Chromatin-associated proteins of human SU-DHL-5 B-cell lymphoma cells (empty-vector control) (1 to 211 of 3387)

SU-DHL-5 is a diffuse large B-cell lymphoma cell line that expresses little SENP6, a SUMO isopeptidase that trims poly-SUMO chains from chromatin proteins such as cohesin and centromere factors. These cells carry an empty expression vector, making them the low-SENP6 control for cells with restored SENP6. Proteins bound to chromatin were separated from the rest of the cell by biochemical fractionation and identified by label-free mass spectrometry.

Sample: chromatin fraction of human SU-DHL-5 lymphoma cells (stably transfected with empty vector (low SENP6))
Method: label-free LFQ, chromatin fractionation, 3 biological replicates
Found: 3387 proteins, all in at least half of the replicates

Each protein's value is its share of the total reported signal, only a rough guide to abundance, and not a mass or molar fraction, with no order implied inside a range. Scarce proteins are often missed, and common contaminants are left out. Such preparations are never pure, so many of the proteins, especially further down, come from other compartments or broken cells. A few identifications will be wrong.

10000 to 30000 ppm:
H2AC18 – Histone H2A type 2-A: known location: nucleus and chromosome
H2AC21 – Histone H2A type 2-B: known location: nucleus and chromosome
H2AX – Histone H2AX: known location: nucleus and chromosome
H2BC14 – Histone H2B type 1-M: known location: nucleus and chromosome
H3C15 – Histone H3.2: known location: nucleus and chromosome
H4C1 – Histone H4: known location: nucleus and chromosome

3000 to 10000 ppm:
ACTG1 – Actin, cytoplasmic 2: known location: cytoplasm and cytoskeleton
CCT2 – T-complex protein 1 subunit beta: known location: cytoplasm
EEF1A1/EEF1A1P5 – Elongation factor 1-alpha 1: known location: cytoplasm and nucleus
ENO1 – Alpha-enolase: known location: cytoplasm and cell membrane
GAPDH – Glyceraldehyde-3-phosphate dehydrogenase: known location: cytoplasm and cytosol
H1-3 – Histone H1.3: known location: nucleus and chromosome
H1-4 – Histone H1.4: known location: nucleus and chromosome
H1-5 – Histone H1.5: known location: nucleus and chromosome
H2AC6 – Histone H2A type 1-C: known location: nucleus and chromosome
H2AZ2/H2AZ1 – Histone H2A.V: known location: nucleus and chromosome
H2BC21 – Histone H2B type 2-E: known location: nucleus and chromosome
H3-7 – Histone H3-7: known location: nucleus and chromosome
HMGB1/HMGB1P1 – High mobility group protein B1: known location: nucleus and chromosome
HMGN1 – Non-histone chromosomal protein HMG-14: known location: nucleus and cytoplasm
HNRNPA1/HNRNPA1L2 – Heterogeneous nuclear ribonucleoprotein A1: known location: nucleus and cytoplasm
HNRNPA2B1 – Heterogeneous nuclear ribonucleoproteins A2/B1: known location: nucleus and nucleoplasm
HNRNPC – Heterogeneous nuclear ribonucleoproteins C1/C2: known location: nucleus
HNRNPD – Heterogeneous nuclear ribonucleoprotein D0: known location: nucleus and cytoplasm
HNRNPH1 – Heterogeneous nuclear ribonucleoprotein H: known location: nucleus and nucleoplasm
HNRNPK – Heterogeneous nuclear ribonucleoprotein K: known location: cytoplasm and nucleus
HNRNPU – Heterogeneous nuclear ribonucleoprotein U: known location: nucleus and chromosome
HSP90AA1 – Heat shock protein HSP 90-alpha: known location: nucleus and cytoplasm
HSP90AB1 – Heat shock protein HSP 90-beta: known location: cytoplasm and melanosome
HSPA8 – Heat shock cognate 71 kDa protein: known location: cytoplasm and melanosome
LDHA – L-lactate dehydrogenase A chain: known location: cytoplasm
NCL – Nucleolin: known location: nucleus and nucleolus
NOLC1 – Nucleolar and coiled-body phosphoprotein 1: known location: nucleus and nucleolus
NPM1 – Nucleophosmin: known location: nucleus and nucleolus
PFN1 – Profilin-1: known location: cytoplasm and cytoskeleton
PGK1 – Phosphoglycerate kinase 1: known location: cytoplasm and cytosol
PKM – Pyruvate kinase PKM: known location: cytoplasm and nucleus
PPIA – Peptidyl-prolyl cis-trans isomerase A: known location: cytoplasm and secreted
RPS27A/UBC/UBB/… – Ubiquitin-ribosomal protein eS31 fusion protein: known location: cytoplasm and nucleus
SEPTIN1 – Septin-1: known location: cytoplasm and cytoskeleton
SFPQ – Splicing factor, proline- and glutamine-rich: known location: nucleus and cytoplasm
SRSF3 – Serine/arginine-rich splicing factor 3: known location: nucleus and cytoplasm
TUBA1B/TUBA1C – Tubulin alpha-1B chain: known location: cytoplasm and cytoskeleton
TUBB – Tubulin beta chain: known location: cytoplasm and cytoskeleton
TUBB4B/TUBB4A – Tubulin beta-4B chain: known location: cytoplasm and cytoskeleton
XRCC5 – X-ray repair cross-complementing protein 5: known location: nucleus and nucleolus

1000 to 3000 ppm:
ACTA1/ACTC1/ACTA2/… – Actin, alpha skeletal muscle: known location: cytoplasm and cytoskeleton
AHCY – Adenosylhomocysteinase: known location: cytoplasm and melanosome
ALDOA – Fructose-bisphosphate aldolase A: known location: cytoplasm and myofibril
ALYREF – THO complex subunit 4: known location: nucleus and cytoplasm
ANP32B – Acidic leucine-rich nuclear phosphoprotein 32 family member B: known location: nucleus and cytoplasm
API5 – Apoptosis inhibitor 5: known location: nucleus and cytoplasm
ARHGDIB – Rho GDP-dissociation inhibitor 2: known location: cytoplasm and cytosol
CALR – Calreticulin: known location: endoplasmic reticulum and cytoplasm
CBX3 – Chromobox protein homolog 3: known location: nucleus
CFL1 – Cofilin-1: known location: nucleus and cytoplasm
CLTC – Clathrin heavy chain 1: known location: cytoplasmic vesicle membrane and membrane
CNOT6L – CCR4-NOT transcription complex subunit 6-like: known location: cytoplasm and nucleus
CORO1A – Coronin-1A: known location: cytoplasm and cytoskeleton
DDX17 – Probable ATP-dependent RNA helicase DDX17: known location: nucleus and nucleolus
DDX21 – Nucleolar RNA helicase 2: known location: nucleus and nucleolus
DDX39B – Spliceosome RNA helicase DDX39B: known location: nucleus and cytoplasm
DDX5 – Probable ATP-dependent RNA helicase DDX5: known location: nucleus and nucleolus
DHX15 – ATP-dependent RNA helicase DHX15: known location: nucleus and nucleolus
DHX9 – ATP-dependent RNA helicase A: known location: nucleus and nucleoplasm
EEF2 – Elongation factor 2: known location: cytoplasm and nucleus
EIF4A3 – Eukaryotic initiation factor 4A-III: known location: nucleus and cytoplasm
EIF4G1 – Eukaryotic translation initiation factor 4 gamma 1: known location: cytoplasm and nucleus
EIF5A/EIF5AL1 – Eukaryotic translation initiation factor 5A-1: known location: cytoplasm and nucleus
ELAVL1 – ELAV-like protein 1: known location: cytoplasm and nucleus
ERH – Enhancer of rudimentary homolog: known location: nucleus
EWSR1 – RNA-binding protein EWS: known location: nucleus and cytoplasm
FBL – rRNA 2'-O-methyltransferase fibrillarin: known location: nucleus and nucleolus
FEN1 – Flap endonuclease 1: known location: nucleus and nucleolus
FUBP1 – Far upstream element-binding protein 1: known location: nucleus
FUS – RNA-binding protein FUS: known location: nucleus
GPI – Glucose-6-phosphate isomerase: known location: cytoplasm and secreted
GSTP1 – Glutathione S-transferase P: known location: cytoplasm and mitochondrion
H1-2 – Histone H1.2: known location: nucleus and chromosome
HMGA1 – High mobility group protein HMG-I/HMG-Y: known location: nucleus and chromosome
HMGB2 – High mobility group protein B2: known location: nucleus and chromosome
HMGN2 – Non-histone chromosomal protein HMG-17: known location: nucleus and cytoplasm
HNRNPA3 – Heterogeneous nuclear ribonucleoprotein A3: known location: nucleus
HNRNPF – Heterogeneous nuclear ribonucleoprotein F: known location: nucleus and nucleoplasm
HNRNPH3 – Heterogeneous nuclear ribonucleoprotein H3: known location: nucleus
HNRNPL – Heterogeneous nuclear ribonucleoprotein L: known location: nucleus and nucleoplasm
HNRNPM – Heterogeneous nuclear ribonucleoprotein M: known location: nucleus and nucleolus
HNRNPR – Heterogeneous nuclear ribonucleoprotein R: known location: nucleus and microsome
HP1BP3 – Heterochromatin protein 1-binding protein 3: known location: nucleus and chromosome
HSPA5 – Endoplasmic reticulum chaperone BiP: known location: endoplasmic reticulum and melanosome
HSPA6 – Heat shock 70 kDa protein 6
HSPD1 – 60 kDa heat shock protein, mitochondrial: known location: mitochondrion
ILF3 – Interleukin enhancer-binding factor 3: known location: nucleus and nucleolus
KHDRBS1 – KH domain-containing, RNA-binding, signal transduction-associated protein 1: known location: nucleus and cytoplasm
KHSRP – Far upstream element-binding protein 2: known location: nucleus and cytoplasm
LMNB1 – Lamin-B1: known location: nucleus
MACROH2A1 – Core histone macro-H2A.1: known location: nucleus and chromosome
MATR3 – Matrin-3: known location: nucleus
MCM3 – DNA replication licensing factor MCM3: known location: nucleus and chromosome
NANS – N-acetylneuraminate-9-phosphate synthase
NAT10 – RNA cytidine acetyltransferase: known location: nucleus and nucleolus
NME2/NME2P1 – Nucleoside diphosphate kinase B: known location: cytoplasm and cell projection
NONO – Non-POU domain-containing octamer-binding protein: known location: nucleus and nucleolus
NOP56 – Nucleolar protein 56: known location: nucleus and nucleolus
NPLOC4 – Nuclear protein localization protein 4 homolog: known location: cytoplasm and cytosol
NUCKS1 – Nuclear ubiquitous casein and cyclin-dependent kinase substrate 1: known location: nucleus and chromosome
PARP1 – Poly [ADP-ribose] polymerase 1: known location: chromosome and nucleus
PCBP1 – Poly(rC)-binding protein 1: known location: nucleus and cytoplasm
PCLO – Protein piccolo: known location: presynaptic active zone
PDIA3 – Protein disulfide-isomerase A3: known location: endoplasmic reticulum and melanosome
PHB2 – Prohibitin-2: known location: mitochondrion and cytoplasm
PPIB – Peptidyl-prolyl cis-trans isomerase B: known location: virion and endoplasmic reticulum
PRDX1 – Peroxiredoxin-1: known location: cytoplasm and melanosome
PRDX4 – Peroxiredoxin-4: known location: cytoplasm and endoplasmic reticulum
PRKDC – DNA-dependent protein kinase catalytic subunit: known location: nucleus and nucleolus
PTBP1 – Polypyrimidine tract-binding protein 1: known location: nucleus
RAN – GTP-binding nuclear protein Ran: known location: nucleus and cytoplasm
RBBP4 – Histone-binding protein RBBP4: known location: nucleus and chromosome
RBM14 – RNA-binding protein 14: known location: nucleus and nucleolus
RBMX – RNA-binding motif protein, X chromosome: known location: nucleus
RCC1 – Regulator of chromosome condensation: known location: nucleus and chromosome
RCC2 – Protein RCC2: known location: nucleus and nucleolus
RUVBL1 – RuvB-like 1: known location: nucleus and nucleoplasm
SET/SETSIP – Protein SET: known location: cytoplasm and cytosol
SLC25A6 – ADP/ATP translocase 3: known location: mitochondrion and membrane
SNRNP70 – U1 small nuclear ribonucleoprotein 70 kDa: known location: nucleus and nucleoplasm
SNRPB/SNRPN – Small nuclear ribonucleoprotein-associated proteins B and B': known location: cytoplasm and cytosol
SNRPD3 – Small nuclear ribonucleoprotein Sm D3: known location: cytoplasm and cytosol
SNU13 – NHP2-like protein 1: known location: nucleus and nucleolus
SRP14 – Signal recognition particle 14 kDa protein: known location: cytoplasm
SRSF1 – Serine/arginine-rich splicing factor 1: known location: cytoplasm and nucleus
SRSF2 – Serine/arginine-rich splicing factor 2: known location: nucleus and nucleoplasm
SRSF4 – Serine/arginine-rich splicing factor 4: known location: nucleus
SRSF7 – Serine/arginine-rich splicing factor 7: known location: nucleus and cytoplasm
SUMO2 – Small ubiquitin-related modifier 2: known location: nucleus and pml body
SUPT16H – FACT complex subunit SPT16: known location: nucleus and chromosome
TAF15 – TATA-binding protein-associated factor 2N: known location: nucleus and cytoplasm
TARDBP – TAR DNA-binding protein 43: known location: nucleus and cytoplasm
TKT – Transketolase
TMPO – Lamina-associated polypeptide 2, isoform alpha: known location: nucleus and chromosome
TOP1 – DNA topoisomerase 1: known location: nucleus and nucleolus
TPI1 – Triosephosphate isomerase: known location: cytoplasm
TRA2B – Transformer-2 protein homolog beta: known location: nucleus
TRIM28 – Transcription intermediary factor 1-beta: known location: nucleus
UBA1 – Ubiquitin-like modifier-activating enzyme 1: known location: cytoplasm and mitochondrion
XRCC6 – X-ray repair cross-complementing protein 6: known location: nucleus and chromosome
YWHAE – 14-3-3 protein epsilon: known location: nucleus and cytoplasm
YWHAZ – 14-3-3 protein zeta/delta: known location: cytoplasm and melanosome

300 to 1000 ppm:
ADAR – Double-stranded RNA-specific adenosine deaminase: known location: cytoplasm and nucleus
ANP32E – Acidic leucine-rich nuclear phosphoprotein 32 family member E: known location: cytoplasm and nucleus
ATP5F1A – ATP synthase F(1) complex subunit alpha, mitochondrial: known location: mitochondrion and cell membrane
ATP5F1B – ATP synthase F(1) complex subunit beta, mitochondrial: known location: mitochondrion
CANX – Calnexin: known location: endoplasmic reticulum and mitochondrion
CLIC1 – Chloride intracellular channel protein 1: known location: nucleus and cytoplasm
CPSF6 – Cleavage and polyadenylation specificity factor subunit 6: known location: nucleus and nucleoplasm
CSE1L – Exportin-2: known location: cytoplasm and nucleus
DDX39A – ATP-dependent RNA helicase DDX39A: known location: nucleus and cytoplasm
DEK – Protein DEK: known location: nucleus
EIF4A1 – Eukaryotic initiation factor 4A-I: known location: cytoplasm and perinuclear region
EIF4H – Eukaryotic translation initiation factor 4H: known location: cytoplasm and perinuclear region
FBLL1 – RNA 2'-O-methyltransferase FBLL1: known location: nucleus and nucleolus
FDPS – Farnesyl pyrophosphate synthase: known location: cytoplasm
GPATCH11 – G patch domain-containing protein 11: known location: chromosome and centromere
GRHPR – Glyoxylate reductase/hydroxypyruvate reductase
H1-10 – Histone H1.10: known location: nucleus and chromosome
H2BC12/H2BC12L – Histone H2B type 1-K: known location: nucleus and chromosome
HDAC1 – Histone deacetylase 1: known location: nucleus
HDGF – Hepatoma-derived growth factor: known location: nucleus and cytoplasm
HNRNPA0 – Heterogeneous nuclear ribonucleoprotein A0: known location: nucleus
HNRNPDL – Heterogeneous nuclear ribonucleoprotein D-like: known location: nucleus and cytoplasm
HNRNPUL2 – Heterogeneous nuclear ribonucleoprotein U-like protein 2: known location: nucleus
HSP90AB2P – Putative heat shock protein HSP 90-beta 2: known location: cytoplasm
HSP90B1 – Endoplasmin: known location: endoplasmic reticulum and sarcoplasmic reticulum lumen
HSPA9 – Stress-70 protein, mitochondrial: known location: mitochondrion and nucleus
ILF2 – Interleukin enhancer-binding factor 2: known location: nucleus and nucleolus
LBR – Delta(14)-sterol reductase LBR: known location: nucleus and endoplasmic reticulum
LDHB – L-lactate dehydrogenase B chain: known location: cytoplasm and mitochondrion
MCM2 – DNA replication licensing factor MCM2: known location: nucleus and chromosome
MCM5 – DNA replication licensing factor MCM5: known location: nucleus and chromosome
MCM6 – DNA replication licensing factor MCM6: known location: nucleus and chromosome
MCM7 – DNA replication licensing factor MCM7: known location: nucleus and chromosome
MTERF3 – Transcription termination factor 3, mitochondrial: known location: mitochondrion
NAP1L1 – Nucleosome assembly protein 1-like 1: known location: nucleus and melanosome
NASP – Nuclear autoantigenic sperm protein: known location: cytoplasm and nucleus
NOP2 – 28S rRNA (cytosine(4447)-C(5))-methyltransferase: known location: nucleus and nucleolus
PCBP2 – Poly(rC)-binding protein 2: known location: nucleus and cytoplasm
PHB1 – Prohibitin 1: known location: mitochondrion and nucleus
PRPF19 – Pre-mRNA-processing factor 19: known location: nucleus and nucleoplasm
PRPF8 – Pre-mRNA-processing-splicing factor 8: known location: nucleus
PSIP1 – PC4 and SFRS1-interacting protein: known location: nucleus
RALY – RNA-binding protein Raly: known location: nucleus
RNPS1 – RNA-binding protein with serine-rich domain 1: known location: nucleus and cytoplasm
RPA1 – Replication protein A 70 kDa DNA-binding subunit: known location: nucleus and pml body
RPL4 – Large ribosomal subunit protein uL4: known location: cytoplasm
RPS4X – Small ribosomal subunit protein eS4, X isoform: known location: cytoplasm and nucleus
RPS9 – Small ribosomal subunit protein uS4: known location: cytoplasm and nucleus
RSL1D1 – Ribosomal L1 domain-containing protein 1: known location: nucleus and nucleolus
RYR2 – Ryanodine receptor 2: known location: sarcoplasmic reticulum membrane
SF3B2 – Splicing factor 3B subunit 2: known location: nucleus
SMARCA5 – SWI/SNF-related matrix-associated actin-dependent regulator of chromatin subfamily A member 5: known location: nucleus and chromosome
SNRPA – U1 small nuclear ribonucleoprotein A: known location: nucleus
SNRPD1 – Small nuclear ribonucleoprotein Sm D1: known location: cytoplasm and cytosol
SRRM2 – Serine/arginine repetitive matrix protein 2: known location: nucleus
SRSF10 – Serine/arginine-rich splicing factor 10: known location: nucleus and cytoplasm
SRSF9 – Serine/arginine-rich splicing factor 9: known location: nucleus
SSRP1 – FACT complex subunit SSRP1: known location: nucleus and nucleolus
SUB1 – Activated RNA polymerase II transcriptional coactivator p15: known location: nucleus
SUMO1 – Small ubiquitin-related modifier 1: known location: nucleus and cytoplasm
TCEA1 – Transcription elongation factor A protein 1: known location: nucleus
THRAP3 – Thyroid hormone receptor-associated protein 3: known location: nucleus and nucleoplasm
WDR64 – WD repeat-containing protein 64

Core and linker histones dominate the top, joined by other chromatin and nucleolar proteins such as HMGB1, HMGN1, H2A.Z, nucleolin, nucleophosmin, Ku80 (XRCC5) and many hnRNPs. Glycolytic enzymes (GAPDH, PGK1, enolase, LDHA), tubulins, actin and heat shock proteins also rank high, a common sign of cytoplasmic carry-over in chromatin preparations, so not every protein here should be read as chromatin-bound.